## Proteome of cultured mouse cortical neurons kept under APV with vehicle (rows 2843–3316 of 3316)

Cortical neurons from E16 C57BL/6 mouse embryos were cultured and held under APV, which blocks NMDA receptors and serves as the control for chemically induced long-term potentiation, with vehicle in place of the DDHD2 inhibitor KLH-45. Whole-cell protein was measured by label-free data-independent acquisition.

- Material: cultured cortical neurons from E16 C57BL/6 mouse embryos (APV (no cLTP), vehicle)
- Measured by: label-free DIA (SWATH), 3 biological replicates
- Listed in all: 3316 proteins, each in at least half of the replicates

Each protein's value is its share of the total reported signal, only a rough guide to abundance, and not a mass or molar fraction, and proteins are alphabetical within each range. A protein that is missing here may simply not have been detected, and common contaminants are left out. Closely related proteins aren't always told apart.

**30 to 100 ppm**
Acad10 [Q8K370]; Anxa11 [P97384]; Arpp21 [Q9DCB4]; Asl [Q91YI0]; Asph [Q8BSY0]; Atp2c1 [Q80XR2]; Atp4a [Q64436]; Bckdhb [Q6P3A8].
Brsk2 [Q69Z98]; Btbd8 [D3YUB6]; Cadm4 [Q8R464]; Cc2d1a [Q8K1A6]; Ccdc88a [Q5SNZ0]; Ccs [Q9WU84]; Cdk17 [Q8K0D0]; Cdk9 [Q99J95].
Cdkn1b [P46414]; Clint1 [Q99KN9]; Cmpk2 [Q3U5Q7]; Colgalt1 [Q8K297]; Commd7 [Q8BG94]; Coro7 [Q9D2V7]; Cpne3 [Q8BT60]; Creg1 [O88668].
Cryzl1 [Q921W4]; Cstf3 [Q99LI7]; Ddx42 [Q810A7]; Ddx46 [Q569Z5]; Dipk1b [Q99ML4]; Dock3 [Q8CIQ7]; Eif3i [Q9QZD9]; Emc10 [Q3TAS6].
Emc2 [Q9CRD2]; Emc4 [Q9CZX9]; Evi5l [H3BKQ3]; Exoc1 [Q8R3S6]; Fam234b [Q8BYI8]; Fkbp1b [Q9Z2I2]; Frmd4a [Q8BIE6]; Fuom [Q8R2K1].
Gbf1 [Q6DFZ1]; Gdap2 [Q9DBL2]; Gnb4 [P29387]; Golga3 [P55937]; Grin2b [Q01097]; Hint3 [Q9CPS6]; Hm13 [Q9D8V0]; Hsdl2 [Q2TPA8].
Igf2r [Q07113]; Itpk1 [Q8BYN3]; Kazn [Q69ZS8]; Kiaa1549 [Q68FD9]; Lmnb2 [P21619]; Luc7l3 [Q5SUF2]; Map9 [Q3TRR0]; Mrpl37 [Q921S7].
Mrpl38 [Q8K2M0]; Mrpl46 [Q9EQI8]; Mrrf [Q9D6S7]; Myo1b [P46735]; Ndufa11 [Q9D8B4]; Nudt10/Nudt11 [P0C027]; Nudt5 [Q9JKX6]; Pcdh7 [A2RS43].
Pcdh8 [Q7TSK3]; Pcsk1 [P63239]; Pde4b [B1AWC9]; Pdlim4 [P70271]; Pgm3 [Q9CYR6]; Phpt1 [Q9DAK9]; Polr2d [Q9D7M8]; Pon2 [Q62086].
Ppm1l [Q8BHN0]; Prepl [Q8C167]; Prickle2 [Q80Y24]; Prrc2c [Q3TLH4]; Ptprn [Q60673]; Pum1 [Q80U78]; Rab11fip2 [G3XA57]; Rab3ip [Q68EF0].
Rae1 [Q8C570]; Rcc1 [Q8VE37]; Rer1 [Q9CQU3]; Rnf13 [O54965]; Rock1/Rock2 [P70335]; Rpl29 [P47915]; Rpl36a [P83882]; Rps23 [P62267].
S100a11 [P50543]; Scfd2 [Q8BTY8]; Sec16a [E9QAT4]; Sel1l [Q9Z2G6]; Selenom [Q8VHC3]; Skic3 [F8VPK0]; Slc16a1 [P53986]; Smad3 [Q8BUN5].
Snrpc [Q62241]; Snw1 [Q9CSN1]; Sort1 [Q6PHU5]; Src [P05480]; Srp9 [P49962]; Stat3 [P42227]; Sts [P50427]; Tars2 [Q3UQ84].
Tenm2 [Q9WTS5]; Tigar [Q8BZA9]; Timm22 [Q9CQ85]; Tnc [Q80YX1]; Trappc11 [B2RXC1]; Tsc2 [Q61037]; Tspan6 [O70401]; Tspan7 [Q62283].
Ubxn4 [Q8VCH8]; Usp39 [Q3TIX9]; Vamp4 [O70480]; Vwa8 [Q8CC88]; Washc1 [Q8VDD8]; Wasl [Q91YD9]; Wipf3 [P0C7L0]; Wnk2 [Q3UH66].
Yeats2 [Q3TUF7]; Yme1l1 [O88967]; Zc3h15 [Q3TIV5].

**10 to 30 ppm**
2410002F23Rik [Q3TE80]; Abraxas2 [Q3TCJ1]; Acad8 [Q9D7B6]; Acap2 [Q6ZQK5]; Adgrl2 [Q8JZZ7]; Agfg2 [Q80WC7]; Akap7 [Q7TN79]; Akr1b10 [G5E895]; Alad [P10518]; Aldh1a1 [P24549]; Amt [Q8CFA2]; Apc [Q61315]; Appl2 [Q8K3G9]; Aqp4 [P55088]; Araf [P04627]; Arf3/Arf1 [P61205]; Arfgap2 [Q99K28]; Arfip1 [G5E8V9]; Arhgap39 [P59281]; Arl6ip1 [Q9JKW0]; Arvcf [P98203]; Atxn2 [O70305]; Bclaf1 [Q8K019]; Bcr [Q6PAJ1]; Blvra [Q9CY64]; Bmerb1 [Q8R1Y2]; Bmp1 [P98063].
Bpnt2 [Q80V26]; Brcc3 [P46737]; Bub3 [Q9WVA3]; Bud31 [Q6PGH1]; C1ql3 [Q9ESN4]; C1qtnf4 [Q8R066]; Cacnb1 [Q8R3Z5]; Cald1 [E9QA15]; Carmil2 [Q3V3V9]; Ccdc93 [Q7TQK5]; Ccnyl1 [D3YUJ3]; Cd99l2 [Q8BIF0]; Cdh8 [P97291]; Cend1 [Q9JKC6]; Cfdp1 [O88271]; Chchd4 [Q8VEA4]; Cherp [Q8CGZ0]; Chmp2b [Q8BJF9]; Chmp6 [P0C0A3]; Chmp7 [Q8R1T1]; Cldn12 [Q9ET43]; Clns1a [Q61189]; Clpx [Q9JHS4]; Cmtr1 [Q9DBC3]; Cnp [P16330]; Coa7 [Q921H9]; Commd5 [Q8R395].
Commd8 [Q9CZG3]; Cox15 [Q8BJ03]; Cpsf2 [O35218]; Crat [P47934]; Crbn [Q8C7D2]; Ctif [Q6PEE2]; Cttnbp2nl [Q99LJ0]; Ddx19a [Q61655]; Dhfr [P00375]; Dhx29 [Q6PGC1]; Dkc1 [Q9ESX5]; Dmac2l [Q9CRA7]; Dnajb6 [O54946]; Dnajc10 [Q9DC23]; Dpp9 [Q8BVG4]; Dtd1 [Q9DD18]; Dtx3 [Q80V91]; Edc3 [Q8K2D3]; Edf1 [Q9JMG1]; Eif2a [Q8BJW6]; Entpd6 [Q3U0P5]; Erbin [Q80TH2]; Ergic3 [Q9CQE7]; Erh [P84089]; Ethe1 [Q9DCM0]; Evl [P70429]; Fam163b [Q8BUM6].
Fam89b [Q9QUI1]; Fam91a1 [Q3UVG3]; Fhip1b [Q3U2I3]; Fhl1 [P97447]; Flad1 [Q8R123]; Fnta [Q61239]; Fto [Q8BGW1]; Gabra1 [P62812]; Galnt2 [Q6PB93]; Gigyf2 [Q6Y7W8]; Gmpr2 [Q99L27]; Golph3 [Q9CRA5]; Gopc [Q8BH60]; Grip1 [Q925T6]; Grk6 [O70293]; Grsf1 [Q8C5Q4]; Gsdme [Q9Z2D3]; Gstk1 [Q9DCM2]; Gusb [P12265]; H1f10 [A0A991ENW0]; Hck [P08103]; Hcn1 [O88704]; Hcn4 [O70507]; Hectd1 [Q69ZR2]; Hmbs [P22907]; Hspbp1 [Q99P31]; Htt [P42859].
Hypk [Q9CR41]; Igf2bp2 [Q5SF07]; Igsf3 [Q6ZQA6]; Kcmf1 [Q80UY2]; Kcnd3 [Q9Z0V1]; Kcnq2 [Q9Z351]; Kiaa0319l [Q8K135]; Lamtor2 [Q9JHS3]; Laptm4a [Q60961]; Leng9 [Q8BTN6]; Lhpp [Q9D7I5]; Limch1 [Q3UH68]; Lpgat1 [Q91YX5]; Lrfn5 [Q8BXA0]; Lrrc58 [Q3UGP9]; Lrrc8b [Q5DU41]; Lyrm4 [Q8K215]; Lzts1 [P60853]; Macrod2 [Q3UYG8]; Map6d1 [Q14BB9]; Map7 [O88735]; Mapk9 [Q9WTU6]; Marchf5 [Q3KNM2]; Meak7 [Q8K0P3]; Metap2 [O08663]; Mfn2 [Q80U63]; Mgst1 [Q91VS7].
Mia2 [Q91ZV0]; Micu2 [Q8CD10]; Mmab [Q9D273]; Mms19 [Q9D071]; Mon1b [Q8BMQ8]; Mrpl14 [Q9D1I6]; Mrpl27 [Q99N92]; Mrpl28 [Q9D1B9]; Mrpl39 [Q9JKF7]; Mrpl54 [Q9CPW3]; Mrpl9 [Q99N94]; Mrps11 [Q9DCA2]; Mrps18a [Q99N85]; Mrps18b [Q99N84]; Mrps22 [Q9CXW2]; Mrps35 [Q8BJZ4]; Mrps7 [Q80X85]; Msra [Q9D6Y7]; Mta1 [Q8K4B0]; Mtnd5 [P03921]; Mtrex [Q9CZU3]; Nacad [Q5SWP3]; Naglu [O88325]; Nes [Q6P5H2]; Nfs1 [Q9Z1J3]; Nova1 [Q9JKN6]; Nrbp2 [Q91V36].
Nsmf [Q99NF2]; Nucks1 [Q80XU3]; Nudcd2 [Q9CQ48]; Nudt16 [Q6P3D0]; Nudt9 [Q8BVU5]; Nup35 [Q8R4R6]; Nxn [P97346]; Odr4 [Q4PJX1]; Os9 [Q8K2C7]; Osbpl6 [Q8BXR9]; Otud6b [Q8K2H2]; P33monox [Q9DBN4]; Palmd [Q9JHU2]; Pam16 [Q9CQV1]; Pcdh9 [F8VPK8]; Pcdhga8 [Q91XY0]; Pcdhgc5 [Q91XW9]; Pde4a/Pde4d [O89084]; Pde4d [Q01063]; Pex14 [Q9R0A0]; Pfdn4 [Q3UWL8]; Pgbd5 [D3YZI9]; Phaf1 [Q922R1]; Pigt [Q8BXQ2]; Pkn1 [P70268]; Pkp4 [Q68FH0]; Plppr2 [Q8VCY8].
Plxna2 [P70207]; Plxna3 [P70208]; Pnma2 [Q8BHK0]; Pnn [O35691]; Pnp [P23492]; Ppil1 [Q9D0W5]; Ppp1cc [P63087]; Ppp1r10 [Q80W00]; Ppp1r14b [Q62084]; Ppp1r3f [Q9JIG4]; Prkab2 [Q6PAM0]; Prps1 [Q9D7G0]; Prrc2b [Q7TPM1]; Prrt2 [E9PUL5]; Psd2 [Q6P1I6]; Psme4 [Q5SSW2]; Ptgfrn [Q9WV91]; Ptp4a1 [Q63739]; Ptpmt1 [Q66GT5]; Ptpn1 [P35821]; Ptpn9 [O35239]; Ptpre [P49446]; Ptprk [P35822]; Pum2 [Q80U58]; Pycr3 [Q9DCC4]; Uncharacterized protein C2orf72 homolog (Q9CYS6); Rabgap1l [A6H6A9].
Rad23a [P54726]; Ralb [Q9JIW9]; Ranbp3 [Q9CT10]; Ranbp6 [Q8BIV3]; Rbbp7 [Q60973]; Rbm12 [Q8R4X3]; Rbsn [Q80Y56]; Rcan1 [Q9JHG6]; Rcc2 [Q8BK67]; Rgma [Q6PCX7]; Rhoc [Q62159]; Rhog [P84096]; Rimbp2 [Q80U40]; Rnf187 [Q8BFX1]; Rpl18a [P62717]; Rps6ka3 [P18654]; Rtl8b [Q9D1F0]; Scg5 [P12961]; Scpep1 [Q920A5]; Sdf2l1 [Q9ESP1]; Sdhaf2 [Q8C6I2]; Sdr39u1 [Q5M8N4]; Sec13 [Q9D1M0]; Sec23b [Q9D662]; Sec61a1 [P61620]; Selenot [P62342]; Senp3 [Q9EP97].
Serinc5 [Q8BHJ6]; Sez6l2 [Q4V9Z5]; Shc3 [Q61120]; Slc17a6 [Q8BLE7]; Slc22a23 [Q3UHH2]; Slc25a42 [Q8R0Y8]; Slc2a13 [Q3UHK1]; Slc30a9 [Q5IRJ6]; Smad4 [P97471]; Smc1a [Q9CU62]; Snx7 [Q9CY18]; Son [Q9QX47]; Sparc [P07214]; Spast [Q9QYY8]; Spock3 [Q8BKV0]; Sptbn4 [E9PX29]; Srsf6 [Q3TWW8]; Stk39 [Q9Z1W9]; Stx5 [Q8K1E0]; Stxbp5l [Q5DQR4]; Svop [Q8BFT9]; Synj2bp [Q9D6K5]; Synrg [Q5SV85]; Tbc1d10b [Q8BHL3]; Tbc1d13 [Q8R3D1]; Tbcc [Q8VCN9]; Tcaf1 [Q8BNE1].
Tdrkh [Q80VL1]; Tecpr1 [Q80VP0]; Tgfbrap1 [Q3UR70]; Thg1l [Q9CY52]; Thrap3 [Q569Z6]; Thumpd1 [Q99J36]; Tial1 [P70318]; Timm10b [Q9WV96]; Tmed7 [D3YZZ5]; Tmeff2 [Q9QYM9]; Tmem181a [A0A338P7C9]; Tmem87a [Q8BXN9]; Tnfaip8 [Q921Z5]; Tpbg [Q9Z0L0]; Tra2a [Q6PFR5]; Traf3 [Q60803]; Trappc6b [Q9D289]; Trappc9 [Q3U0M1]; Tspan3 [Q9QY33]; Ube2d1 [P61080]; Ube2g2 [P60605]; Ube2v1 [Q9CZY3]; Ubr3 [Q5U430]; Ugdh [O70475]; Umps [P13439]; Usp4 [P35123]; Uxs1 [Q91XL3].
Vezt [Q3ZK22]; Vps18 [Q8R307]; Vps39 [Q8R5L3]; Washc2 [Q6PGL7]; Wdr81 [Q5ND34]; Ythdc2 [B2RR83]; Zc3h4 [Q6ZPZ3]; Znf207 [Q9JMD0]; Zw10 [O54692]; Zyx [Q62523]; Zzef1 [Q5SSH7].

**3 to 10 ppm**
Aaas [P58742]; Afg2b [A0A7N9VSG0]; Agtpbp1 [Q641K1]; Aida [Q8C4Q6]; Alg1 [Q921Q3]; Anxa1 [P10107]; Asap2 [Q7SIG6]; Atrx [Q61687]; Bcat2 [O35855]; Cacnb3 [P54285].
Chtop [Q9CY57]; Cpsf7 [Q8BTV2]; Ctsz [Q9WUU7]; Diaph1 [O08808]; Eefsec [Q9JHW4]; Elac2 [Q80Y81]; Elovl2 [Q9JLJ4]; Faim2 [Q8K097]; Fam169a [Q5XG69]; Fam3c [Q91VU0].
Garem1 [Q3UFT3]; Gja1 [P23242]; Gria3 [Q9Z2W9]; Lipe [P54310]; Luc7l2/Luc7l [Q7TNC4]; Mroh1 [E0CZ22]; Mrpl21 [Q9D1N9]; Mt3 [P28184]; Ndufv3 [Q8BK30]; Pcdha4/Pcdha7/Pcdha10 [O88689].
Pnpla6 [Q3TRM4]; Prkag1 [O54950]; Slc25a18 [Q9DB41]; Taf15 [Q8BQ46]; Tapt1 [Q4VBD2]; Tubgcp3 [P58854]; Wtap [Q9ER69]; Xpr1 [Q9Z0U0]; Yes1 [Q04736]; Ythdf1/Ythdf3 [P59326].
Zdhhc19 [Q810M5]; Zdhhc5 [Q8VDZ4].

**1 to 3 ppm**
Cnr1 [P47746].